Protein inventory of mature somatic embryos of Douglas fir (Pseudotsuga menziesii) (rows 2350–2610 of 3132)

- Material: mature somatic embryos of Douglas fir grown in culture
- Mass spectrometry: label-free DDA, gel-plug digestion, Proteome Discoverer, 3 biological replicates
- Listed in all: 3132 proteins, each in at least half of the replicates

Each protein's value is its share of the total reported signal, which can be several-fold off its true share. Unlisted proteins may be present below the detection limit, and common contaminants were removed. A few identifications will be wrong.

2350. PSME_00015034-RA UDP-sugar pyrophosphorylase	28 ppm
2351. PSME_00013356-RA threonine--tRNA ligase, mitochondrial-like isoform X1	28 ppm, seen in 2 of 3
2352. PSME_00010397-RA peptidyl-prolyl cis-trans isomerase FKBP20-1	28 ppm
2353. PSME_00044523-RA protein COBRA-like isoform X1	28 ppm
2354. PSME_00020289-RA uridine kinase-like protein 1, chloroplastic isoform X2	28 ppm
2355. PSME_00005373-RA endophilin-A1	28 ppm
2356. PSME_00055903-RA serine/threonine-protein phosphatase 6 regulatory ankyrin repeat subunit B-like	28 ppm
2357. PSME_00003381-RA senescence/dehydration-associated protein	27 ppm
2358. PSME_00055930-RA cell division protein FtsZ homolog 2-1, chloroplastic-like isoform X3	27 ppm
2359. PSME_00011543-RA uninformative	27 ppm
2360. PSME_00005399-RA glutamine--tRNA ligase	27 ppm
2361. PSME_00015869-RA thioredoxin-like protein	27 ppm
2362. PSME_00031495-RA isoflavone reductase-like protein	27 ppm
2363. PSME_00041933-RA probable bifunctional riboflavin biosynthesis protein RIBA 1, chloroplastic	27 ppm
2364. PSME_00028685-RA outer envelope pore protein 16-3, chloroplastic/mitochondrial	27 ppm
2365. PSME_00013056-RA cleavage and polyadenylation specificity factor subunit 3-I	27 ppm
2366. PSME_00020576-RA protein ECERIFERUM 26-like	27 ppm
2367. PSME_00028821-RA replication protein A 70 kDa DNA-binding subunit B-like	27 ppm
2368. PSME_00040139-RA SEC12-like protein 1	27 ppm
2369. PSME_00035587-RA LOW QUALITY PROTEIN: nudix hydrolase 3	27 ppm
2370. PSME_00021394-RA	27 ppm
2371. PSME_00000855-RA glutathione S-transferase L3-like	27 ppm
2372. PSME_00007110-RA probable LRR receptor-like serine/threonine-protein kinase At1g56140	27 ppm
2373. PSME_00014932-RA caffeoylshikimate esterase	27 ppm
2374. PSME_00019776-RA aspartic proteinase nepenthesin-1-like	27 ppm
2375. PSME_00048240-RA cytochrome P450 71A1-like	26 ppm
2376. PSME_00005486-RA E3 UFM1-protein ligase 1 homolog isoform X2	26 ppm
2377. PSME_00041729-RA probable diaminopimelate decarboxylase, chloroplastic	26 ppm
2378. PSME_00045596-RA reticulocalbin-1	26 ppm
2379. PSME_00000130-RA indole-3-glycerol phosphate synthase, chloroplastic-like	26 ppm
2380. PSME_00010900-RA beta-galactosidase 9	26 ppm
2381. PSME_00036456-RA	26 ppm
2382. PSME_00049017-RA mannose-1-phosphate guanylyltransferase 1	26 ppm
2383. PSME_00017325-RA SNW/SKI-interacting protein	26 ppm
2384. PSME_00002687-RA L-ascorbate oxidase homolog	26 ppm
2385. PSME_00036090-RA importin subunit beta-1	26 ppm
2386. PSME_00006428-RA universal stress protein A-like protein isoform X2	26 ppm
2387. PSME_00000450-RA probable nucleolar protein 5-2	26 ppm
2388. PSME_00000598-RA putative protease Do-like 14	26 ppm
2389. PSME_00003876-RA spermidine synthase 1	26 ppm
2390. PSME_00023621-RA microtubule-associated protein TORTIFOLIA1-like	26 ppm
2391. PSME_00024820-RA pre-mRNA-splicing factor 38B	26 ppm
2392. PSME_00045480-RA mannose-1-phosphate guanylyltransferase 1-like isoform X1	26 ppm
2393. PSME_00010876-RA probable prolyl 4-hydroxylase 4	26 ppm, seen in 2 of 3
2394. PSME_00011871-RA FAD synthase	26 ppm
2395. PSME_00006308-RA nuclear cap-binding protein subunit 1	26 ppm
2396. PSME_00001914-RA thiol protease aleurain-like	26 ppm
2397. PSME_00031819-RA glutathione S-transferase omega-like 2	26 ppm
2398. PSME_00021855-RA 7-deoxyloganetin glucosyltransferase	25 ppm
2399. PSME_00023616-RA tubulin gamma-1 chain	25 ppm
2400. PSME_00035961-RA serine/arginine-rich splicing factor RS41 isoform X2	25 ppm
2401. PSME_00042086-RA proton pump-interactor 1	25 ppm
2402. PSME_00054097-RA 3-oxo-Delta(4,5)-steroid 5-beta-reductase-like	25 ppm
2403. PSME_00023819-RA glucan endo-1,3-beta-glucosidase GII-like	25 ppm
2404. PSME_00012288-RA serine carboxypeptidase-like 42	25 ppm
2405. PSME_00013870-RA probable hydroxyacylglutathione hydrolase 2, chloroplast-like	25 ppm
2406. PSME_00018254-RA oleoyl-acyl carrier protein thioesterase, chloroplastic	25 ppm
2407. PSME_00008229-RA chaperone protein dnaJ 15-like isoform X2	25 ppm
2408. PSME_00033129-RA phosphoinositide phospholipase C 2	25 ppm
2409. PSME_00027325-RA alanine--tRNA ligase-like	25 ppm
2410. PSME_00030246-RA intron-binding protein aquarius isoform X1	25 ppm
2411. PSME_00000946-RA 4-hydroxy-3-methylbut-2-en-1-yl diphosphate synthase, chloroplastic	25 ppm
2412. PSME_00020871-RA dnaJ homolog subfamily C member 2	25 ppm
2413. PSME_00036156-RA allene oxide synthase	25 ppm
2414. PSME_00002003-RA soluble inorganic pyrophosphatase 6, chloroplastic-like	25 ppm
2415. PSME_00033328-RA BSD domain-containing protein 1-like	25 ppm
2416. PSME_00010578-RA clustered mitochondria protein homolog isoform X1	25 ppm, seen in 2 of 3
2417. PSME_00000924-RA DNA polymerase delta subunit 3-like isoform X1	25 ppm
2418. PSME_00004227-RA ferredoxin-dependent glutamate synthase, chloroplastic	25 ppm
2419. PSME_00021312-RA serine carboxypeptidase 1	25 ppm
2420. PSME_00044298-RA peroxidase 5	25 ppm
2421. PSME_00009635-RA glutathione S-transferase F10-like	25 ppm
2422. PSME_00045229-RA GDSL esterase/lipase At3g26430-like	25 ppm
2423. PSME_00019300-RA WEB family protein At3g02930, chloroplastic	25 ppm
2424. PSME_00033087-RA outer envelope pore protein 24A, chloroplastic-like	24 ppm, seen in 2 of 3
2425. PSME_00018611-RA splicing factor U2AF-associated protein 2 isoform X1	24 ppm
2426. PSME_00029681-RA nifU-like N-terminal domain-containing protein	24 ppm
2427. PSME_00020768-RA calcium-binding and coiled-coil domain-containing protein 1 isoform X2	24 ppm
2428. PSME_00045762-RA dr1-associated corepressor isoform X2	24 ppm
2429. PSME_00015720-RA peroxisomal membrane protein 11C-like	24 ppm
2430. PSME_00014085-RA ribosomal protein S11 (chloroplast)	24 ppm
2431. PSME_00028689-RA TIP41-like protein isoform X1	24 ppm
2432. PSME_00038214-RA ankyrin repeat domain-containing protein, chloroplastic	24 ppm
2433. PSME_00006921-RA N-alpha-acetyltransferase 16, NatA auxiliary subunit-like	24 ppm
2434. PSME_00045591-RA basic blue protein-like	24 ppm
2435. PSME_00029239-RA Acid phosphatase 1 precursor, putative	24 ppm
2436. PSME_00012888-RA COP9 signalosome complex subunit 1	24 ppm
2437. PSME_00033303-RA Uncharacterized protein isoform 2	24 ppm
2438. PSME_00015789-RA 4-diphosphocytidyl-2-C-methyl-D-erythritol kinase, chloroplastic/chromoplastic-like	24 ppm
2439. PSME_00012425-RA ubiquitin fusion degradation protein 1 homolog isoform X2	24 ppm
2440. PSME_00013763-RA chalcone synthase 1	24 ppm, seen in 2 of 3
2441. PSME_00002749-RA zinc-finger homeodomain protein 4-like	24 ppm
2442. PSME_00049674-RA alkaline/neutral invertase CINV2-like	24 ppm
2443. PSME_00006491-RA carbamoyl-phosphate synthase large chain, chloroplastic	24 ppm, seen in 2 of 3
2444. PSME_00002125-RA 187-kDa microtubule-associated protein AIR9 isoform X1	24 ppm
2445. PSME_00002360-RA lactoylglutathione lyase	24 ppm
2446. PSME_00043956-RA Nucleic acid-binding, OB-fold-like protein	24 ppm
2447. PSME_00022454-RA	24 ppm
2448. PSME_00024192-RA nucleolin 1	24 ppm
2449. PSME_00019896-RA tRNA (guanine-N(7)-)-methyltransferase	24 ppm
2450. PSME_00014408-RA serine/threonine-protein phosphatase BSL1 homolog isoform X2	24 ppm
2451. PSME_00047875-RA putative phosphatidylglycerol/phosphatidylinositol transfer protein DDB_G0282179	24 ppm
2452. PSME_00055258-RA kinesin light chain, putative	24 ppm
2453. PSME_00023026-RA 6-phosphofructo-2-kinase/fructose-2,6-bisphosphatase isoform X1	24 ppm
2454. PSME_00008839-RA adenosine kinase 2	24 ppm
2455. PSME_00007730-RA protein atypical group	23 ppm
2456. PSME_00028178-RA retinol dehydrogenase 12-like	23 ppm
2457. PSME_00019499-RA acetylglutamate kinase, chloroplastic-like	23 ppm
2458. PSME_00030573-RA serine carboxypeptidase-like 45	23 ppm
2459. PSME_00008192-RA polyadenylate-binding protein-interacting protein 4 isoform X1	23 ppm
2460. PSME_00026001-RA	23 ppm
2461. PSME_00018601-RA 40S ribosomal protein S25-2-like	23 ppm
2462. PSME_00001426-RA short-chain type dehydrogenase/reductase-like	23 ppm, seen in 2 of 3
2463. PSME_00031431-RA U3 small nucleolar RNA-associated protein 18 homolog	23 ppm
2464. PSME_00041841-RA (R,S)-reticuline 7-O-methyltransferase-like	23 ppm
2465. PSME_00000673-RA beta-galactosidase 8	23 ppm
2466. PSME_00053050-RA translation initiation factor eIF-2B subunit epsilon	23 ppm
2467. PSME_00011848-RA probable low-specificity L-threonine aldolase 1 isoform X1	23 ppm
2468. PSME_00015702-RA probable trans-2-enoyl-CoA reductase, mitochondrial	23 ppm
2469. PSME_00026098-RA fimbrin-2	23 ppm
2470. PSME_00039516-RA primary amine oxidase	23 ppm
2471. PSME_00002733-RA linoleate 9S-lipoxygenase 6-like	23 ppm, seen in 2 of 3
2472. PSME_00038982-RA pyrophosphate-energized vacuolar membrane proton pump-like	23 ppm
2473. PSME_00001918-RA serine/threonine-protein phosphatase 2A 65 kDa regulatory subunit A beta isoform	23 ppm
2474. PSME_00007528-RA universal stress protein A-like protein	23 ppm
2475. PSME_00054889-RA alcohol dehydrogenase	23 ppm, seen in 2 of 3
2476. PSME_00001415-RA argininosuccinate lyase, chloroplastic	23 ppm
2477. PSME_00032181-RA superoxide dismutase	23 ppm
2478. PSME_00007283-RA Cullin-associated and neddylation dissociated	23 ppm
2479. PSME_00020335-RA syntaxin-22	23 ppm
2480. PSME_00024535-RA serine hydroxymethyltransferase 3, chloroplastic-like	23 ppm, seen in 2 of 3
2481. PSME_00033304-RA 60S ribosomal protein L35-like	23 ppm
2482. PSME_00004877-RA GDSL esterase/lipase 2-like	22 ppm
2483. PSME_00027633-RA Cell division cycle protein 48	22 ppm
2484. PSME_00050431-RA leucoanthocyanidin dioxygenase	22 ppm
2485. PSME_00002049-RA E3 ubiquitin-protein ligase RGLG1-like	22 ppm
2486. PSME_00034936-RA protein TRIGALACTOSYLDIACYLGLYCEROL 2, chloroplastic-like isoform X1	22 ppm
2487. PSME_00021353-RA probable apyrase 1	22 ppm
2488. PSME_00026337-RA protein IQ-DOMAIN 31-like	22 ppm
2489. PSME_00002310-RA double-stranded RNA-binding protein 1-like	22 ppm, seen in 2 of 3
2490. PSME_00048381-RA glycine-rich RNA-binding protein 3, mitochondrial-like	22 ppm
2491. PSME_00012742-RA probable methyltransferase PMT5 isoform X1	22 ppm
2492. PSME_00018022-RA protein TIC 22, chloroplastic	22 ppm
2493. PSME_00005192-RA ATP binding protein, putative	22 ppm
2494. PSME_00014395-RA ATPase 10, plasma membrane-type	22 ppm
2495. PSME_00035817-RA ras GTPase-activating protein-binding protein 1	22 ppm
2496. PSME_00014481-RA kinesin-13A-like	22 ppm
2497. PSME_00040188-RA mitochondrial phosphate carrier protein 3, mitochondrial	22 ppm
2498. PSME_00036010-RA heme-binding-like protein At3g10130, chloroplastic	22 ppm
2499. PSME_00045787-RA mitochondrial carnitine/acylcarnitine carrier-like protein	22 ppm
2500. PSME_00037977-RA heat shock 22 kDa protein, mitochondrial isoform X1	22 ppm
2501. PSME_00043204-RA aspartic proteinase nepenthesin-1	22 ppm, seen in 2 of 3
2502. PSME_00040714-RA	22 ppm
2503. PSME_00036545-RA rho GDP-dissociation inhibitor 1-like	22 ppm
2504. PSME_00032984-RA serine carboxypeptidase-like 27	22 ppm
2505. PSME_00054912-RA probable receptor protein kinase TMK1	22 ppm
2506. PSME_00001472-RA Uncharacterized protein isoform 1	21 ppm
2507. PSME_00027585-RA peroxisomal primary amine oxidase	21 ppm
2508. PSME_00023257-RA vacuolar protein sorting-associated protein 4-like	21 ppm
2509. PSME_00035511-RA phytochrome B	21 ppm, seen in 2 of 3
2510. PSME_00042465-RA uninformative	21 ppm
2511. PSME_00043791-RA Tubulin beta-1 chain	21 ppm
2512. PSME_00005016-RA pyruvate dehydrogenase (acetyl-transferring) kinase, mitochondrial	21 ppm
2513. PSME_00001062-RA aspartate carbamoyltransferase, chloroplastic	21 ppm
2514. PSME_00007345-RA transmembrane 9 superfamily member 7	21 ppm, seen in 2 of 3
2515. PSME_00038561-RA phosphoglycerate kinase	21 ppm
2516. PSME_00052789-RA (RS)-norcoclaurine 6-O-methyltransferase	21 ppm, seen in 2 of 3
2517. PSME_00011847-RA Threonine aldolase 1 isoform 5	21 ppm
2518. PSME_00026808-RA 60S ribosomal protein L30-like	21 ppm, seen in 2 of 3
2519. PSME_00002578-RA protein transport protein Sec24-like At3g07100	21 ppm
2520. PSME_00043205-RA piriformospora indica-insensitive protein 2	21 ppm
2521. PSME_00022836-RA neutral ceramidase-like isoform X3	21 ppm, seen in 2 of 3
2522. PSME_00002306-RA protein GDAP2 homolog	21 ppm
2523. PSME_00011878-RA short-chain dehydrogenase TIC 32, chloroplastic	21 ppm, seen in 2 of 3
2524. PSME_00002570-RA transcription factor BTF3 homolog 4	21 ppm
2525. PSME_00023313-RA copper chaperone for superoxide dismutase, chloroplastic isoform X1	21 ppm
2526. PSME_00035259-RA short-chain dehydrogenase reductase 2a-like	21 ppm
2527. PSME_00048140-RA peroxidase 12-like	21 ppm
2528. PSME_00024827-RA stress-related protein-like	21 ppm
2529. PSME_00053539-RA 17.6 kDa class I heat shock protein 2-like	21 ppm
2530. PSME_00032578-RA cinnamoyl-CoA reductase 1-like	21 ppm
2531. PSME_00034549-RA nicastrin	21 ppm
2532. PSME_00001110-RA DAG protein, chloroplastic-like	21 ppm
2533. PSME_00032975-RA putative quinone-oxidoreductase homolog, chloroplastic	21 ppm, seen in 2 of 3
2534. PSME_00056205-RA receptor-like protein kinase FERONIA	21 ppm
2535. PSME_00036875-RA AP-1 complex subunit gamma-2	21 ppm
2536. PSME_00035373-RA Olee1-like protein	21 ppm
2537. PSME_00019171-RA purple acid phosphatase 3-like isoform X1	20 ppm
2538. PSME_00023405-RA protein STRICTOSIDINE SYNTHASE-LIKE 6	20 ppm, seen in 2 of 3
2539. PSME_00011170-RA GDSL esterase/lipase At4g16230	20 ppm
2540. PSME_00013115-RA	20 ppm
2541. PSME_00026861-RA pectinesterase-like	20 ppm
2542. PSME_00007835-RA thioredoxin H-type-like	20 ppm
2543. PSME_00003498-RA protein MEMO1 homolog	20 ppm
2544. PSME_00025512-RA cell division control protein 48 homolog D	20 ppm
2545. PSME_00008088-RA LOW QUALITY PROTEIN: probable alanine--tRNA ligase, chloroplastic	20 ppm
2546. PSME_00049267-RA allene oxide synthase, chloroplastic-like	20 ppm
2547. PSME_00019346-RA aconitate hydratase, cytoplasmic	20 ppm
2548. PSME_00048325-RA uninformative	20 ppm, seen in 2 of 3
2549. PSME_00054486-RA glutathione S-transferase U17	20 ppm
2550. PSME_00025177-RA adenine nucleotide transporter BT1, chloroplastic/mitochondrial	20 ppm
2551. PSME_00008307-RA BAG family molecular chaperone regulator 4 isoform X1	20 ppm
2552. PSME_00047769-RA glyoxylate/succinic semialdehyde reductase 1	20 ppm
2553. PSME_00026147-RA 4-coumarate--CoA ligase-like 7	20 ppm
2554. PSME_00053828-RA histone H1-like	20 ppm
2555. PSME_00044223-RA cinnamoyl-CoA reductase 1	20 ppm
2556. PSME_00034609-RA Uncharacterized protein TCM_038232	20 ppm
2557. PSME_00002377-RA	20 ppm
2558. PSME_00010664-RA polypyrimidine tract-binding protein homolog 1-like isoform X1	20 ppm
2559. PSME_00042893-RA isoflavone reductase-like protein	20 ppm
2560. PSME_00046906-RA protein STRICTOSIDINE SYNTHASE-LIKE 5-like	20 ppm
2561. PSME_00008870-RA allene oxide synthase, chloroplastic-like	20 ppm, seen in 2 of 3
2562. PSME_00035372-RA ATP sulfurylase 2	20 ppm
2563. PSME_00004036-RA mannosyl-oligosaccharide 1,2-alpha-mannosidase MNS1 isoform X1	20 ppm
2564. PSME_00044176-RA putative UDP-rhamnose:rhamnosyltransferase 1	20 ppm, seen in 2 of 3
2565. PSME_00015939-RA ATP-dependent zinc metalloprotease FTSH 10, mitochondrial-like	19 ppm
2566. PSME_00053816-RA Nucleic acid-binding, OB-fold-like protein	19 ppm
2567. PSME_00008739-RA not_annotated	19 ppm, seen in 2 of 3
2568. PSME_00019799-RA cyclin-dependent kinase C-2-like	19 ppm, seen in 2 of 3
2569. PSME_00011739-RA outer envelope protein 64, mitochondrial	19 ppm
2570. PSME_00010794-RA RING/U-box superfamily protein isoform 1	19 ppm
2571. PSME_00048731-RA probable polyamine oxidase 5	19 ppm
2572. PSME_00039780-RA 1-aminocyclopropane-1-carboxylate oxidase 5-like	19 ppm, seen in 2 of 3
2573. PSME_00029555-RA folic acid synthesis protein fol1-like isoform X3	19 ppm
2574. PSME_00030653-RA not_annotated	19 ppm
2575. PSME_00030537-RA UPF0051 protein ABCI8, chloroplastic	19 ppm
2576. PSME_00005897-RA eukaryotic translation initiation factor 3 subunit J-like isoform X2	19 ppm
2577. PSME_00028863-RA major allergen Pru ar 1	19 ppm
2578. PSME_00031238-RA alkaline/neutral invertase CINV2	19 ppm
2579. PSME_00056175-RA translocase of chloroplast 120, chloroplastic-like isoform X1	19 ppm
2580. PSME_00027058-RA extensin-2-like	19 ppm
2581. PSME_00052197-RA not_annotated	19 ppm
2582. PSME_00056090-RA uncharacterized TPR repeat-containing protein At1g05150-like isoform X1	19 ppm
2583. PSME_00004027-RA 30S ribosomal protein S1, chloroplastic-like isoform X3	19 ppm
2584. PSME_00034707-RA isovaleryl-CoA dehydrogenase, mitochondrial	19 ppm
2585. PSME_00028776-RA	19 ppm
2586. PSME_00032714-RA Fatty acid amide hydrolase	19 ppm
2587. PSME_00034048-RA 22.0 kDa class IV heat shock protein-like	19 ppm
2588. PSME_00016677-RA Eukaryotic translation initiation factor-related, putative isoform 3	19 ppm
2589. PSME_00022499-RA methionine S-methyltransferase	19 ppm
2590. PSME_00030196-RA methyl-CpG-binding domain-containing protein 5 isoform X3	19 ppm
2591. PSME_00007239-RA ubiquitin-conjugating enzyme 25, E2-like protein	19 ppm
2592. PSME_00035590-RA PTI1-like tyrosine-protein kinase 1 isoform X1	19 ppm
2593. PSME_00033974-RA probable UDP-arabinose 4-epimerase 2 isoform X1	19 ppm
2594. PSME_00013998-RA protein transport protein Sec24-like At4g32640 isoform X2	19 ppm
2595. PSME_00024750-RA quinolinate synthase, chloroplastic	19 ppm
2596. PSME_00005274-RA polyadenylate-binding protein-interacting protein 12-like	18 ppm, seen in 2 of 3
2597. PSME_00040379-RA leucine-rich repeat receptor-like serine/threonine-protein kinase BAM1	18 ppm
2598. PSME_00009173-RA protein TIC110, chloroplastic-like	18 ppm
2599. PSME_00020382-RA outer envelope pore protein 16, chloroplastic	18 ppm
2600. PSME_00030252-RA probable enoyl-CoA hydratase, mitochondrial	18 ppm
2601. PSME_00028556-RA putative formamidase C869.04 isoform X3	18 ppm
2602. PSME_00002710-RA aldehyde dehydrogenase family 2 member C4 isoform X1	18 ppm
2603. PSME_00034306-RA yth domain-containing protein, putative	18 ppm
2604. PSME_00006942-RA caffeoyl-CoA O-methyltransferase	18 ppm
2605. PSME_00020498-RA phospho-2-dehydro-3-deoxyheptonate aldolase 1, chloroplastic-like	18 ppm
2606. PSME_00032697-RA guanylate-binding protein 5	18 ppm, seen in 2 of 3
2607. PSME_00039738-RA cytochrome P450 CYP736A12-like	18 ppm
2608. PSME_00030752-RA glucan endo-1,3-beta-glucosidase 12-like	18 ppm
2609. PSME_00008386-RA beta-galactosidase 8	18 ppm
2610. PSME_00006399-RA 5'-adenylylsulfate reductase 3, chloroplastic	18 ppm